CAD9, Probable cinnamyl alcohol dehydrogenase 9 in Arabidopsis thaliana

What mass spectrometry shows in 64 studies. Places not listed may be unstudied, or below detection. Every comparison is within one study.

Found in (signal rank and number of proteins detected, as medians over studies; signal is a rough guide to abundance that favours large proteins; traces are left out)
leaf epidermis [#220 of 3700 (1 study)]
leaf epidermis (Arabidopsis thaliana with Fusarium graminearum) [#230 of 3600 (1 study)]
seedling [#430 of 3900 (20 studies, middle half 370 to 540)]
shoot [#500 of 4100 (6 studies, 240 to 740)]
whole plant [#620 of 4600 (5 studies, 520 to 1900)]
rosette [#480 of 2500 (5 studies, 220 to 940)]
leaf [#490 of 2300 (16 studies, middle half 420 to 660)]
embryo [#660 of 1900 (1 study)]
seedling (Arabidopsis thaliana with Actinacidiphila bryophytorum) [#760 of 2400 (1 study)]
seedling (Arabidopsis thaliana with Actinacidiphila cocklensis) [#770 of 2400 (1 study)]
root [#4000 of 7100 (2 studies, 3200 to 4700)]

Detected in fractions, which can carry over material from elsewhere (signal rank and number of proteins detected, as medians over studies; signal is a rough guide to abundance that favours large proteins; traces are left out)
hypocotyl, cytosol [#70 of 2900 (1 study)]
cotyledon, soluble fraction [#120 of 1800 (1 study)]
leaf, apoplastic fluid [#170 of 1300 (1 study)]
inflorescence, nuclei-enriched extract [#540 of 3200 (1 study)]
leaf, membranes [#720 of 2600 (1 study)]

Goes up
dry seeds of Arabidopsis thaliana; YFP-AFP2 overexpression vs dwa1 dwa2 double mutant, both in dwa1 dwa2 background: quantified only in YFP-AFP2 dwa1 dwa2 (n=3)
seeds of Arabidopsis thaliana Col-0; 48 h vs 26 h after imbibition: 8.8x (n=3)
seeds of Arabidopsis thaliana Col-0; 72 h vs 48 h after imbibition: 2.3x (n=3)
6-day-old Arabidopsis thaliana Col-0 seedlings; lincomycin vs untreated, in Col-0: 3x (n=3)
6-day-old Arabidopsis thaliana gun1-102 mutant seedlings; lincomycin vs untreated, in gun1-102 mutant: 3.2x (n=3)
Arabidopsis thaliana plants; carbon starvation vs control with carbon, in atg8 nine-gene mutant: 1.5x (n=4)

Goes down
rosette leaves of Arabidopsis thaliana Col-0 plants; combined high light and chilling stress (72 h) vs control conditions, in Col-0: 1.5x (n=3)
leaves of Arabidopsis thaliana plants; hypk-3 mutant vs wild type: 1.6x (n=3)
leaves of Arabidopsis thaliana; amiNAA10 knockdown vs wild type: 1.8x (n=3)
apoplastic fluid from leaves of Arabidopsis thaliana; Albugo candida Nc2 infection (10 days) vs uninfected: 2.5x (n=3)
seeds of Arabidopsis thaliana accession Cvi-0 vs seeds of Arabidopsis thaliana accession Col-0; Cvi-0 vs Col-0, imbibed seeds, monosomal fraction: 24x (n=3)
whole Arabidopsis thaliana plants; var1-1 mutant vs wild type, under cold stress at 12 °C: 1.5x (n=3)

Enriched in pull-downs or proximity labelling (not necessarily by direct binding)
pull-downs from leaves of four-week-old Arabidopsis thaliana plants 24 h after spraying with 0.5 mM salicylic acid; M1-linked tetraubiquitin pull-down vs monoubiquitin: 2.3x (n=3)
streptavidin pull-downs from biotin-treated 7-day-old Arabidopsis thaliana seedlings; GBPL3-TurboID-3HA pull-down vs wild-type control pull-down: 2.2x (n=2)